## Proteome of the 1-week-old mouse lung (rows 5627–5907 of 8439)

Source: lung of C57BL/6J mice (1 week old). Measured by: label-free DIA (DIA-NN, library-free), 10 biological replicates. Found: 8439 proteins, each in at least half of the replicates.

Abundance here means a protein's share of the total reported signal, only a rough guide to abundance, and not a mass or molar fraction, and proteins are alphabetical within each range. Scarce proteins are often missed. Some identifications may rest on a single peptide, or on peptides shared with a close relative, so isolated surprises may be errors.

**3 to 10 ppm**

| gene | protein id | protein |
| --- | --- | --- |
| 2410002F23Rik | Q3TE80 | RIKEN cDNA 2410002F23 gene |
| Abat | P61922 | 4-aminobutyrate aminotransferase, mitochondrial |
| Abca6 | Q8K441 | ATP-binding cassette sub-family A member 6 |
| Acad11 | Q80XL6 | Acyl-CoA dehydrogenase family member 11 |
| Adat2 | Q6P6J0 | tRNA-specific adenosine deaminase 2 |
| Aftph | Q80WT5 | Aftiphilin |
| Akap1 | O08715 | A-kinase anchor protein 1, mitochondrial |
| Akap10 | O88845 | A-kinase anchor protein 10, mitochondrial |
| Aldh1l2 | Q8K009 | Mitochondrial 10-formyltetrahydrofolate dehydrogenase |
| Aldh3a1 | P47739 | Aldehyde dehydrogenase, dimeric NADP-preferring |
| Ankrd40 | Q5SUE8 | Ankyrin repeat domain-containing protein 40 |
| Ankzf1 | Q80UU1 | tRNA endonuclease ANKZF1 |
| Aoc1 | Q8JZQ5 | Diamine oxidase [copper-containing] |
| Arhgap28 | Q8BN58 | Rho GTPase-activating protein 28 |
| Arhgap6 | O54834 | Rho GTPase-activating protein 6 |
| Arl6 | O88848 | ADP-ribosylation factor-like protein 6 |
| Arnt | P53762 | Aryl hydrocarbon receptor nuclear translocator |
| Arrdc1 | Q99KN1 | Arrestin domain-containing protein 1 |
| Asap2 | Q7SIG6 | Arf-GAP with SH3 domain, ANK repeat and PH domain-containing protein 2 |
| Ascc2 | Q91WR3 | Activating signal cointegrator 1 complex subunit 2 |
| Atp6v0a2 | P15920 | V-type proton ATPase 116 kDa subunit a 2 |
| Aven | Q9D9K3 | Cell death regulator Aven |
| Bckdk | O55028 | Branched-chain alpha-ketoacid dehydrogenase kinase |
| Bcs1l | Q9CZP5 | Mitochondrial chaperone BCS1 |
| Bloc1s4 | Q8VED2 | Biogenesis of lysosome-related organelles complex 1 subunit 4 |
| Bmpr2 | O35607 | Bone morphogenetic protein receptor type-2 |
| Bola3 | Q8CEI1 | BolA-like protein 3 |
| Borcs5 | Q9D920 | BLOC-1-related complex subunit 5 |
| Brms1l | Q3U1T3 | Breast cancer metastasis-suppressor 1-like protein |
| Bst1 | Q64277 | ADP-ribosyl cyclase/cyclic ADP-ribose hydrolase 2 |
| Ca13 | Q9D6N1 | Carbonic anhydrase 13 |
| Calcoco1 | Q8CGU1 | Calcium-binding and coiled-coil domain-containing protein 1 |
| Capn7 | Q9R1S8 | Calpain-7 |
| Ccnh | Q61458 | Cyclin-H |
| Cd48 | P18181 | CD48 antigen |
| Cd82 | P40237 | CD82 antigen |
| Cdc42ep2 | Q8JZX9 | Cdc42 effector protein 2 |
| Cep43 | Q66JX5 | Centrosomal protein 43 |
| Chd2 | E9PZM4 | Chromodomain-helicase-DNA-binding protein 2 |
| Cilp | Q66K08 | Cartilage intermediate layer protein 1 |
| Clmn | Q8C5W0 | Calmin |
| Cmc2 | Q8K199 | COX assembly mitochondrial protein 2 homolog |
| Cmc4 | Q61908 | Cx9C motif-containing protein 4 |
| Cnot11 | Q9CWN7 | CCR4-NOT transcription complex subunit 11 |
| Cog3 | Q8CI04 | Conserved oligomeric Golgi complex subunit 3 |
| Col6a4 | A2AX52 | Collagen alpha-4(VI) chain |
| Coq8b | Q566J8 | Atypical kinase COQ8B, mitochondrial |
| Cpne5 | Q8JZW4 | Copine-5 |
| Cpxm1 | Q9Z100 | Probable carboxypeptidase X1 |
| Crym | O54983 | Ketimine reductase mu-crystallin |
| Ctsf | Q9R013 | Cathepsin F |
| Cyfip2 | Q5SQX6 | Cytoplasmic FMR1-interacting protein 2 |
| Cyp4f14 | Q9EP75 | Leukotriene-B4 omega-hydroxylase 3 |
| Daglb | Q91WC9 | Diacylglycerol lipase-beta |
| Dcaf13 | Q6PAC3 | DDB1- and CUL4-associated factor 13 |
| Dclk1 | Q9JLM8 | Serine/threonine-protein kinase DCLK1 |
| Dhrs3 | O88876 | Short-chain dehydrogenase/reductase 3 |
| Dip2a | Q8BWT5 | Disco-interacting protein 2 homolog A |
| Dnajb12 | Q9QYI4 | DnaJ homolog subfamily B member 12 |
| Dnajc17 | Q91WT4 | DnaJ homolog subfamily C member 17 |
| Dtx2 | Q8R3P2 | Probable E3 ubiquitin-protein ligase DTX2 |
| Efs | Q64355 | Embryonal Fyn-associated substrate |
| Eif4e3 | Q9DBB5 | Eukaryotic translation initiation factor 4E type 3 |
| Elmo3 | Q8BYZ7 | Engulfment and cell motility protein 3 |
| Evi5l | H3BKQ3 | Ecotropic viral integration site 5-like |
| Fam171a1 | A2ATK9 | Family with sequence similarity 171, member A1 |
| Fbxw11 | Q5SRY7 | F-box/WD repeat-containing protein 11 |
| Fiz1 | Q9WTJ4 | Flt3-interacting zinc finger protein 1 |
| Fli1 | P26323 | Friend leukemia integration 1 transcription factor |
| Fmnl2 | A2APV2 | Formin-like protein 2 |
| Fndc1 | A0A6I8MWX0 | Fibronectin type III domain-containing 1 |
| Fuca2 | Q99KR8 | Plasma alpha-L-fucosidase |
| Fut8 | Q9WTS2 | Alpha-(1,6)-fucosyltransferase |
| Fzd2 | Q9JIP6 | Frizzled-2 |
| Gadd45gip1 | Q9CR59 | Large ribosomal subunit protein mL64 |
| Gas7 | Q60780 | Growth arrest-specific protein 7 |
| Gbp6 | A0A0G2JDV3 | Guanylate-binding protein 6 |
| Gcc2 | Q8CHG3 | GRIP and coiled-coil domain-containing protein 2 |
| Ggact | Q923B0 | Gamma-glutamylaminecyclotransferase |
| Gja5 | Q01231 | Gap junction alpha-5 protein |
| Glb1l | Q8VC60 | Beta-galactosidase-1-like protein |
| Gmeb2 | P58929 | Glucocorticoid modulatory element-binding protein 2 |
| Gnl3 | Q8CI11 | Guanine nucleotide-binding protein-like 3 |
| Gpam | Q61586 | Glycerol-3-phosphate acyltransferase 1, mitochondrial |
| Gpcpd1 | Q8C0L9 | Glycerophosphocholine phosphodiesterase GPCPD1 |
| Gpr107 | Q8BUV8 | Protein GPR107 |
| Gtf2h4 | O70422 | General transcription factor IIH subunit 4 |
| Hcrtr2 | P58308 | Orexin receptor type 2 |
| Heatr1 | G3X9B1 | HEAT repeat-containing protein 1 |
| Heatr5a | Q5PRF0 | HEAT repeat-containing protein 5A |
| Helb | Q6NVF4 | DNA helicase B |
| Hells | Q60848 | Lymphocyte-specific helicase |
| Hgh1 | Q8C3I8 | Protein HGH1 homolog |
| Hic2 | Q9JLZ6 | Hypermethylated in cancer 2 protein |
| Hpf1 | Q8CFE2 | Histone PARylation factor 1 |
| Hspb7 | P35385 | Heat shock protein beta-7 |
| Hyal2 | O35632 | Hyaluronidase-2 |
| Igf2 | P09535 | Insulin-like growth factor 2 |
| Igkv10-95 | A0A075B5L0 | Immunoglobulin kappa variable 10-95 |
| Igkv14-111 | A0A140T8P9 | Immunoglobulin kappa variable 14-111 |
| Il6st | Q00560 | Interleukin-6 receptor subunit beta |
| Inpp4a | Q9EPW0 | Inositol polyphosphate-4-phosphatase type I A |
| Ints14 | Q8R3P6 | Integrator complex subunit 14 |
| Jmjd1c | Q69ZK6 | Probable JmjC domain-containing histone demethylation protein 2C |
| Kalrn | A2CG49 | Kalirin |
| Kiaa1671 | Q8BRV5 | Uncharacterized protein KIAA1671 |
| Kifap3 | P70188 | Kinesin-associated protein 3 |
| Kirrel1 | Q80W68 | Kin of IRRE-like protein 1 |
| Klf3 | Q60980 | Krueppel-like factor 3 |
| Klhl22 | Q99JN2 | Kelch-like protein 22 |
| Lad1 | P57016 | Ladinin-1 |
| Lats1 | Q8BYR2 | Serine/threonine-protein kinase LATS1 |
| Letmd1 | Q924L1 | LETM1 domain-containing protein 1 |
| Lgals8 | Q9JL15 | Galectin-8 |
| Lifr | P42703 | Leukemia inhibitory factor receptor |
| Limk1 | P53668 | LIM domain kinase 1 |
| Lin9 | Q8C735 | Protein lin-9 homolog |
| Litaf | Q9JLJ0 | Lipopolysaccharide-induced tumor necrosis factor-alpha factor homolog |
| Lmod3 | E9QA62 | Leiomodin-3 |
| Loxl2 | P58022 | Lysyl oxidase homolog 2 |
| Lratd2 | D3YXJ5 | LRAT domain-containing 1 |
| Lrp6 | O88572 | Low-density lipoprotein receptor-related protein 6 |
| Lrrc15 | Q80X72 | Leucine-rich repeat-containing protein 15 |
| Ltv1 | Q6NSQ7 | Protein LTV1 homolog |
| Man1a1 | P45700 | Mannosyl-oligosaccharide 1,2-alpha-mannosidase IA |
| Man1b1 | A2AJ15 | Endoplasmic reticulum mannosyl-oligosaccharide 1,2-alpha-mannosidase |
| Map1a | Q9QYR6 | Microtubule-associated protein 1A |
| Med1 | Q925J9 | Mediator of RNA polymerase II transcription subunit 1 |
| Med14 | A2ABV5 | Mediator of RNA polymerase II transcription subunit 14 |
| Med15 | Q924H2 | Mediator of RNA polymerase II transcription subunit 15 |
| Med16 | Q6PGF3 | Mediator of RNA polymerase II transcription subunit 16 |
| Med23 | Q80YQ2 | Mediator of RNA polymerase II transcription subunit 23 |
| Med27 | Q9DB40 | Mediator of RNA polymerase II transcription subunit 27 |
| Metrnl | Q8VE43 | Meteorin-like protein |
| Mettl27 | Q8BGM4 | Methyltransferase-like 27 |
| Mettl9 | Q9EPL4 | Protein-L-histidine N-pros-methyltransferase |
| Misp3 | A0A087WQ89 | MISP family member 3 |
| Mlst8 | Q9DCJ1 | Target of rapamycin complex subunit LST8 |
| Mmp8 | O70138 | Neutrophil collagenase |
| Mpeg1 | A1L314 | Macrophage-expressed gene 1 protein |
| Mpv17 | P19258 | Mitochondrial inner membrane protein Mpv17 |
| Mroh1 | E0CZ22 | Maestro heat-like repeat-containing protein family member 1 |
| Mrpl14 | Q9D1I6 | Large ribosomal subunit protein uL14m |
| Mrpl40 | Q9Z2Q5 | Large ribosomal subunit protein mL40 |
| Mrpl49 | Q9CQ40 | Large ribosomal subunit protein mL49 |
| Mrps21 | P58059 | Small ribosomal subunit protein bS21m |
| Mrps30 | Q9D0G0 | Large ribosomal subunit protein mL65 |
| Mrps31 | Q61733 | Small ribosomal subunit protein mS31 |
| Msi1 | Q61474 | RNA-binding protein Musashi homolog 1 |
| Msl1 | Q6PDM1 | Male-specific lethal 1 homolog |
| Mtres1 | Q9CQF4 | Mitochondrial transcription rescue factor 1 |
| Mtss1 | Q8R1S4 | Protein MTSS 1 |
| Mvb12a | Q78HU3 | Multivesicular body subunit 12A |
| Myom3 | A2ABU4 | Myomesin-3 |
| Naa20 | P61600 | N-alpha-acetyltransferase 20 |
| Nckipsd | Q9ESJ4 | NCK-interacting protein with SH3 domain |
| Ncoa3 | O09000 | Nuclear receptor coactivator 3 |
| Ndst1 | Q3UHN9 | Bifunctional heparan sulfate N-deacetylase/N-sulfotransferase 1 |
| Ndufaf3 | Q9JKL4 | NADH dehydrogenase [ubiquinone] 1 alpha subcomplex assembly factor 3 |
| Ndufaf4 | Q9D1H6 | NADH dehydrogenase [ubiquinone] 1 alpha subcomplex assembly factor 4 |
| Neo1 | P97798 | Neogenin |
| Neu1 | O35657 | Sialidase-1 |
| Nmnat3 | Q99JR6 | Nicotinamide/nicotinic acid mononucleotide adenylyltransferase 3 |
| Nob1 | Q8BW10 | RNA-binding protein NOB1 |
| Nol11 | Q8BJW5 | Nucleolar protein 11 |
| Nop9 | Q8BMC4 | Nucleolar protein 9 |
| Notch1 | Q01705 | Neurogenic locus notch homolog protein 1 |
| Nsa2 | Q9CR47 | Ribosome biogenesis protein NSA2 homolog |
| Nubp2 | Q9R061 | Cytosolic Fe-S cluster assembly factor NUBP2 |
| Opcml | G5E8G3 | Opioid-binding protein/cell adhesion molecule-like |
| P01734 | P01734 | T-cell receptor beta chain V region 3H.25 |
| P10404 | P10404 | MLV-related proviral Env polyprotein |
| P20040 | P20040 | H-2 class II histocompatibility antigen, E-Q beta chain |
| Pacc1 | Q9D771 | Proton-activated chloride channel |
| Pan2 | Q8BGF7 | PAN2-PAN3 deadenylation complex catalytic subunit Pan2 |
| Pank1 | Q8K4K6 | Pantothenate kinase 1 |
| Phf14 | Q9D4H9 | PHD finger protein 14 |
| Phlda1 | Q62392 | Pleckstrin homology-like domain family A member 1 |
| Pisd | Q8BSF4 | Phosphatidylserine decarboxylase proenzyme, mitochondrial |
| Pkhd1 | E9PZ36 | Fibrocystin |
| Plaur | P35456 | Urokinase plasminogen activator surface receptor |
| Pold3 | Q9EQ28 | DNA polymerase delta subunit 3 |
| Pou2f1 | P25425 | POU domain, class 2, transcription factor 1 |
| Ppp1r9a | H3BJD6 | Protein phosphatase 1, regulatory subunit 9A |
| Prim1 | P20664 | DNA primase small subunit |
| Prkrip1 | Q9CWV6 | PRKR-interacting protein 1 |
| Prrc2b | Q7TPM1 | Protein PRRC2B |
| Ptpmt1 | Q66GT5 | Phosphatidylglycerophosphatase and protein-tyrosine phosphatase 1 |
| Pygo2 | Q80V76 | Pygopus 2 |
| Q8VE95 | Q8VE95 | UPF0598 protein C8orf82 homolog |
| Q9CRC3 | Q9CRC3 | UPF0235 protein C15orf40 homolog |
| Qtrt1 | Q9JMA2 | Queuine tRNA-ribosyltransferase catalytic subunit 1 |
| Qtrt2 | B8ZXI1 | Queuine tRNA-ribosyltransferase accessory subunit 2 |
| Raver2 | Q7TPD6 | Ribonucleoprotein PTB-binding 2 |
| Rbbp6 | P97868 | E3 ubiquitin-protein ligase RBBP6 |
| Rbck1 | Q9WUB0 | RanBP-type and C3HC4-type zinc finger-containing protein 1 |
| Rcbtb2 | Q99LJ7 | RCC1 and BTB domain-containing protein 2 |
| Recql | Q9Z129 | ATP-dependent DNA helicase Q1 |
| Rell1 | Q8K2J7 | RELT-like protein 1 |
| Reps2 | Q80XA6 | RalBP1-associated Eps domain-containing protein 2 |
| Rerg | Q8R367 | Ras-related and estrogen-regulated growth inhibitor |
| Rfc1 | P35601 | Replication factor C subunit 1 |
| Rictor | Q6QI06 | Rapamycin-insensitive companion of mTOR |
| Rnf11 | Q9QYK7 | RING finger protein 11 |
| Rnf43 | Q5NCP0 | E3 ubiquitin-protein ligase RNF43 |
| Rrad | O88667 | GTP-binding protein RAD |
| S100a1 | P56565 | Protein S100-A1 |
| Samd1 | D3YXK1 | Sterile alpha motif domain-containing protein 1 |
| Samd4a | Q8CBY1 | Protein Smaug homolog 1 |
| Scoc | Q78YZ6 | Short coiled-coil protein |
| Selenoo | Q9DBC0 | Protein adenylyltransferase SelO, mitochondrial |
| Sfswap | Q3USH5 | Splicing factor, suppressor of white-apricot homolog |
| Sft2d3 | Q9CSV6 | Vesicle transport protein SFT2C |
| Sgpp1 | Q9JI99 | Sphingosine-1-phosphate phosphatase 1 |
| Sh3tc1 | G3X9F6 | SH3 domain and tetratricopeptide repeats 1 |
| Sike1 | Q9CPR7 | Suppressor of IKBKE 1 |
| Slc25a40 | Q8BGP6 | Mitochondrial glutathione transporter SLC25A40 |
| Slc2a3 | P32037 | Solute carrier family 2, facilitated glucose transporter member 3 |
| Slc33a1 | Q99J27 | Acetyl-coenzyme A transporter 1 |
| Slc35b1 | P97858 | Solute carrier family 35 member B1 |
| Slc39a6 | Q8C145 | Zinc transporter ZIP6 |
| Slc6a6 | O35316 | Sodium- and chloride-dependent taurine transporter |
| Slit3 | Q9WVB4 | Slit homolog 3 protein |
| Smim15 | Q3UTD9 | Small integral membrane protein 15 |
| Smug1 | Q6P5C5 | Single-strand selective monofunctional uracil DNA glycosylase |
| Snta1 | Q61234 | Alpha-1-syntrophin |
| Spg7 | Q3ULF4 | Mitochondrial inner membrane m-AAA protease component paraplegin |
| Sphk1 | Q8CI15 | Sphingosine kinase 1 |
| Srd5a3 | Q9WUP4 | Polyprenal reductase |
| St14 | P56677 | Suppressor of tumorigenicity 14 protein homolog |
| Stap1 | Q9JM90 | Signal-transducing adaptor protein 1 |
| Stim2 | P83093 | Stromal interaction molecule 2 |
| Stk11ip | Q3TAA7 | Serine/threonine-protein kinase 11-interacting protein |
| Stk16 | O88697 | Serine/threonine-protein kinase 16 |
| Stk26 | Q99JT2 | Serine/threonine-protein kinase 26 |
| Surf1 | P09925 | Surfeit locus protein 1 |
| Synpo2l | Q8BWB1 | Synaptopodin 2-like protein |
| Taf4 | E9QAP7 | TATA-box-binding protein-associated factor 4 |
| Tars2 | Q3UQ84 | Threonine--tRNA ligase, mitochondrial |
| Tbc1d4 | Q8BYJ6 | TBC1 domain family member 4 |
| Tbl3 | Q8C4J7 | Transducin beta-like protein 3 |
| Tbpl1 | P62340 | TATA box-binding protein-like 1 |
| Tceal5 | Q8CCT4 | Transcription elongation factor A protein-like 5 |
| Tdrkh | Q80VL1 | Tudor and KH domain-containing protein |
| Tead3 | P70210 | Transcriptional enhancer factor TEF-5 |
| Tgfb1 | P04202 | Transforming growth factor beta-1 proprotein |
| Tmem160 | Q9D938 | Transmembrane protein 160 |
| Tmem161a | Q8VCA6 | Transmembrane protein 161A |
| Tmem167b | Q80X45 | Protein kish-B |
| Tmem256 | Q5F285 | Transmembrane protein 256 |
| Tmem9 | Q9CR23 | Proton-transporting V-type ATPase complex assembly regulator TMEM9 |
| Tnfaip1 | O70479 | BTB/POZ domain-containing adapter for CUL3-mediated RhoA degradation protein 2 |
| Trappc13 | Q3TIR1 | Trafficking protein particle complex subunit 13 |
| Trarg1 | Q8C838 | Trafficking regulator of GLUT4 1 |
| Trim2 | Q9ESN6 | Tripartite motif-containing protein 2 |
| Trpc6 | Q61143 | Short transient receptor potential channel 6 |
| Tsc2 | Q61037 | Tuberin |
| Ttc9c | Q810A3 | Tetratricopeptide repeat protein 9C |
| Ube3b | Q9ES34 | Ubiquitin-protein ligase E3B |
| Uqcc1 | Q9CWU6 | Ubiquinol-cytochrome c reductase complex assembly factor 1 |
| Uqcc3 | Q8K2T4 | Ubiquinol-cytochrome-c reductase complex assembly factor 3 |
| Usp34 | Q6ZQ93 | Ubiquitin carboxyl-terminal hydrolase 34 |
| Utp15 | Q8C7V3 | U3 small nucleolar RNA-associated protein 15 homolog |
| Utp18 | Q5SSI6 | U3 small nucleolar RNA-associated protein 18 homolog |
| Vegfa | Q00731 | Vascular endothelial growth factor A, long form |
| Vps37a | Q8CHS8 | Vacuolar protein sorting-associated protein 37A |
| Wdr45 | Q91VM3 | WD repeat domain phosphoinositide-interacting protein 4 |
| Wdr74 | Q8VCG3 | WD repeat-containing protein 74 |
| Wdr81 | Q5ND34 | WD repeat-containing protein 81 |
| Wnt5a | P22725 | Protein Wnt-5a |
| Wwp1 | Q8BZZ3 | NEDD4-like E3 ubiquitin-protein ligase WWP1 |
| Wwp2 | Q9DBH0 | NEDD4-like E3 ubiquitin-protein ligase WWP2 |
| Yars2 | Q8BYL4 | Tyrosine--tRNA ligase, mitochondrial |
| Yif1a | Q91XB7 | Protein YIF1A |
| Zdhhc20 | Q5Y5T1 | Palmitoyltransferase ZDHHC20 |
| Zfp384 | E9Q1A5 | Zinc finger protein 384 |
| Zftraf1 | P0DW87 | Zinc finger TRAF-type-containing protein 1 |
| Zfyve19 | Q9DAZ9 | Abscission/NoCut checkpoint regulator |
| Znf598 | Q80YR4 | E3 ubiquitin-protein ligase ZNF598 |
| Znf609 | Q8BZ47 | Zinc finger protein 609 |
| Zwint | Q9CQU5 | Outer kinetochore KNL1 complex subunit ZWINT |